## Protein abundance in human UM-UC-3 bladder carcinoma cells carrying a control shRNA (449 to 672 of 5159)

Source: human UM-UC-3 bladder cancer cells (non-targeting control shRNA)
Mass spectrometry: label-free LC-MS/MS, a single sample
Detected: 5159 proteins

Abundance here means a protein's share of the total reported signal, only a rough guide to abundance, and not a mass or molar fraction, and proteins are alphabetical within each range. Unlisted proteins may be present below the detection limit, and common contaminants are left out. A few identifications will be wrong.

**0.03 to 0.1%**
ABCF1, ATP-binding cassette sub-family F member 1
ACAT1, Acetyl-CoA acetyltransferase, mitochondrial
ACAT2, Acetyl-CoA acetyltransferase, cytosolic
ACO2, Aconitate hydratase, mitochondrial
ACTR3, Actin-related protein 3
ADAR, Double-stranded RNA-specific adenosine deaminase
ADSL, Adenylosuccinate lyase
AHCYL1, S-adenosylhomocysteine hydrolase-like protein 1
AHNAK2, Protein AHNAK2
AHSA1, Activator of 90 kDa heat shock protein ATPase homolog 1
AKR1B1, Aldo-keto reductase family 1 member B1
APEX1, DNA repair nuclease/redox regulator APEX1
API5, Apoptosis inhibitor 5
ARF5, ADP-ribosylation factor 5
ASNS, Asparagine synthetase [glutamine-hydrolyzing]
ATAD3B, ATPase family AAA domain-containing protein 3B
ATL3, Atlastin-3
BCAP31, B-cell receptor-associated protein 31
CAPN2, Calpain-2 catalytic subunit
CAPZA1, F-actin-capping protein subunit alpha-1
CAVIN1, Caveolae-associated protein 1
CKAP4, Cytoskeleton-associated protein 4
CNDP2, Cytosolic non-specific dipeptidase
COPG1, Coatomer subunit gamma-1
COPG2, Coatomer subunit gamma-2
CORO1C, Coronin-1C
COTL1, Coactosin-like protein
CSTB, Cystatin-B
DCTN1, Dynactin subunit 1
DDOST, Dolichyl-diphosphooligosaccharide--protein glycosyltransferase 48 kDa subunit
DDX46, Probable ATP-dependent RNA helicase DDX46
DHX30, ATP-dependent RNA helicase DHX30
DIAPH1, Protein diaphanous homolog 1
DNM1L, Dynamin-1-like protein
DSTN, Destrin
DUT, Deoxyuridine 5'-triphosphate nucleotidohydrolase, mitochondrial
EHD1, EH domain-containing protein 1
EIF2A, Eukaryotic translation initiation factor 2A
EIF3F, Eukaryotic translation initiation factor 3 subunit F
EIF3H, Eukaryotic translation initiation factor 3 subunit H
EIF3M, Eukaryotic translation initiation factor 3 subunit M
EIF5B, Eukaryotic translation initiation factor 5B
EPB41L2, Band 4.1-like protein 2
FH, Fumarate hydratase, mitochondrial
FKBP3, Peptidyl-prolyl cis-trans isomerase FKBP3
FSCN1, Fascin
FUBP3, Far upstream element-binding protein 3
GARS1, Glycine--tRNA ligase
GEMIN5, Gem-associated protein 5
GLOD4, Glyoxalase domain-containing protein 4
GOT1, Aspartate aminotransferase, cytoplasmic
GSPT1, Eukaryotic peptide chain release factor GTP-binding subunit ERF3A
GSTO1, Glutathione S-transferase omega-1
GTF2I, General transcription factor II-I
H2AZ2, Histone H2A.V
H2BC20P, Putative histone H2B type 2-C
HCFC1, Host cell factor 1
HDGF, Hepatoma-derived growth factor
HDLBP, Vigilin
HINT1, Adenosine 5'-monophosphoramidase HINT1
HNRNPA0, Heterogeneous nuclear ribonucleoprotein A0
HNRNPH3, Heterogeneous nuclear ribonucleoprotein H3
HPRT1, Hypoxanthine-guanine phosphoribosyltransferase
HSPB1, Heat shock protein beta-1
HUWE1, E3 ubiquitin-protein ligase HUWE1
IK, Protein Red
KARS1, Lysine--tRNA ligase
KIF5B, Kinesin-1 heavy chain
KPNA2, Importin subunit alpha-1
KTN1, Kinectin
LRRC40, Leucine-rich repeat-containing protein 40
LUC7L2, Putative RNA-binding protein Luc7-like 2
MACROH2A1, Core histone macro-H2A.1
MAGEA4, Melanoma-associated antigen 4
MAP2K3, Dual specificity mitogen-activated protein kinase kinase 3
MAP4, Microtubule-associated protein 4
MCM2, DNA replication licensing factor MCM2
MDC1, Mediator of DNA damage checkpoint protein 1
MRE11, Double-strand break repair protein MRE11
MYH10, Myosin-10
NCKAP1, Nck-associated protein 1
NCLN, BOS complex subunit NCLN
NOLC1, Nucleolar and coiled-body phosphoprotein 1
NSUN2, RNA cytosine C(5)-methyltransferase NSUN2
NUP205, Nuclear pore complex protein Nup205
NUP93, Nuclear pore complex protein Nup93
PAFAH1B1, Platelet-activating factor acetylhydrolase IB subunit beta
PAK2, Serine/threonine-protein kinase PAK 2
PARP1, Poly [ADP-ribose] polymerase 1
PDHA1, Pyruvate dehydrogenase E1 component subunit alpha, somatic form, mitochondrial
PGM2, Phosphopentomutase
PLIN3, Perilipin-3
PNP, Purine nucleoside phosphorylase
POP1, Ribonucleases P/MRP protein subunit POP1
PPP2CA, Serine/threonine-protein phosphatase 2A catalytic subunit alpha isoform
PRDX4, Peroxiredoxin-4
PRPF6, Pre-mRNA-processing factor 6
PRPS1, Ribose-phosphate pyrophosphokinase 1
PSAT1, Phosphoserine aminotransferase
PSMA2, Proteasome subunit alpha type-2
PSMA3, Proteasome subunit alpha type-3
PSMA7, Proteasome subunit alpha type-7
PSMB2, Proteasome subunit beta type-2
PSMB6, Proteasome subunit beta type-6
PSMC4, 26S proteasome regulatory subunit 6B
PSMD1, 26S proteasome non-ATPase regulatory subunit 1
PSMD3, 26S proteasome non-ATPase regulatory subunit 3
PSMD6, 26S proteasome non-ATPase regulatory subunit 6
PSMD7, 26S proteasome non-ATPase regulatory subunit 7
PSME3, Proteasome activator complex subunit 3
RAD50, DNA repair protein RAD50
RBM8A, RNA-binding protein 8A
RCC1, Regulator of chromosome condensation
RCC2, Protein RCC2
RCN1, Reticulocalbin-1
RECQL, ATP-dependent DNA helicase Q1
RPL32, Large ribosomal subunit protein eL32
RPL36A, Large ribosomal subunit protein eL42
RPL38, Large ribosomal subunit protein eL38
RPS15, Small ribosomal subunit protein uS19
RPS21, Small ribosomal subunit protein eS21
RPS26, Small ribosomal subunit protein eS26
RRP12, RRP12-like protein
SAFB2, Scaffold attachment factor B2
SEPTIN9, Septin-9
SF3A1, Splicing factor 3A subunit 1
SF3A3, Splicing factor 3A subunit 3
SMC4, Structural maintenance of chromosomes protein 4
SRSF6, Serine/arginine-rich splicing factor 6
SRSF7, Serine/arginine-rich splicing factor 7
SSRP1, FACT complex subunit SSRP1
STT3A, Dolichyl-diphosphooligosaccharide--protein glycosyltransferase subunit STT3A
TALDO1, Transaldolase
TBCB, Tubulin-folding cofactor B
TGM2, Protein-glutamine gamma-glutamyltransferase 2
TMPO, Lamina-associated polypeptide 2, isoform alpha
TOP1, DNA topoisomerase 1
TRAP1, Heat shock protein 75 kDa, mitochondrial
TUBB6, Tubulin beta-6 chain
TXNDC17, Thioredoxin domain-containing protein 17
TYMS, Thymidylate synthase
U2AF2, Splicing factor U2AF 65 kDa subunit
UBR4, E3 ubiquitin-protein ligase UBR4
UPF1, Regulator of nonsense transcripts 1
UQCRC1, Cytochrome b-c1 complex subunit 1, mitochondrial
UTP20, Small subunit processome component 20 homolog
VDAC3, Non-selective voltage-gated ion channel VDAC3
VPS35, Vacuolar protein sorting-associated protein 35
VPS4B, Vacuolar protein sorting-associated protein 4B
YWHAG, 14-3-3 protein gamma

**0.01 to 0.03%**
ABCF2, ATP-binding cassette sub-family F member 2
ACTBL2, Beta-actin-like protein 2
AK2, Adenylate kinase 2, mitochondrial
ALYREF, THO complex subunit 4
ATP5PD, ATP synthase peripheral stalk subunit d, mitochondrial
BOP1, Ribosome biogenesis protein BOP1
BTF3, Transcription factor BTF3
BUB3, Mitotic checkpoint protein BUB3
CAPN1, Calpain-1 catalytic subunit
CAPNS1, Calpain small subunit 1
CDC37, Hsp90 co-chaperone Cdc37
CDC42, Cell division control protein 42 homolog
CHD4, Chromodomain-helicase-DNA-binding protein 4
CNN3, Calponin-3
CPNE3, Copine-3
CPT1A, Carnitine O-palmitoyltransferase 1, liver isoform
CTSB, Cathepsin B
CYC1, Cytochrome c1, heme protein, mitochondrial
CYRIB, CYFIP-related Rac1 interactor B
DBN1, Drebrin
DDX23, Probable ATP-dependent RNA helicase DDX23
DDX42, ATP-dependent RNA helicase DDX42
DDX6, Probable ATP-dependent RNA helicase DDX6
DKC1, H/ACA ribonucleoprotein complex subunit DKC1
DNMT1, DNA (cytosine-5)-methyltransferase 1
DST, Dystonin
EEA1, Early endosome antigen 1
EIF3G, Eukaryotic translation initiation factor 3 subunit G
ERG28, Ergosterol biosynthetic protein 28 homolog
ERP29, Endoplasmic reticulum resident protein 29
FERMT2, Fermitin family homolog 2
GNPDA1, Glucosamine-6-phosphate deaminase 1
HADHB, Trifunctional enzyme subunit beta, mitochondrial
HMGCS1, Hydroxymethylglutaryl-CoA synthase, cytoplasmic
HNRNPUL2, Heterogeneous nuclear ribonucleoprotein U-like protein 2
HSD17B4, Peroxisomal multifunctional enzyme type 2
IDE, Insulin-degrading enzyme
KIF11, Kinesin-like protein KIF11
KIF4A, Chromosome-associated kinesin KIF4A
MAPRE1, Microtubule-associated protein RP/EB family member 1
MRTO4, mRNA turnover protein 4 homolog
MSH6, DNA mismatch repair protein Msh6
NACA2, Nascent polypeptide-associated complex subunit alpha-2
NAMPT, Nicotinamide phosphoribosyltransferase
NAT10, RNA cytidine acetyltransferase
NOP58, Nucleolar protein 58
NUP155, Nuclear pore complex protein Nup155
OGDH, 2-oxoglutarate dehydrogenase complex component E1
PDCD11, Protein RRP5 homolog
PES1, Pescadillo homolog
PNN, Pinin
PSMC3, 26S proteasome regulatory subunit 6A
PYGL, Glycogen phosphorylase, liver form
RAB1A, Ras-related protein Rab-1A
RAD23B, UV excision repair protein RAD23 homolog B
RBBP4, Histone-binding protein RBBP4
RPS23, Small ribosomal subunit protein uS12
RSL1D1, Ribosomal L1 domain-containing protein 1
SEC13, Protein SEC13 homolog
SEPTIN7, Septin-7
SERPINB6, Serpin B6
SRM, Spermidine synthase
SSR4, Translocon-associated protein subunit delta
STAU1, Double-stranded RNA-binding protein Staufen homolog 1
SUGT1, Protein SGT1 homolog
TCERG1, Transcription elongation regulator 1
TFG, Protein TFG
TPD52, Tumor protein D52
TSN, Translin
TUBB3, Tubulin beta-3 chain
UBE2N, Ubiquitin-conjugating enzyme E2 N
UCHL1, Ubiquitin carboxyl-terminal hydrolase isozyme L1
USP7, Ubiquitin carboxyl-terminal hydrolase 7
YAP1, Transcriptional coactivator YAP1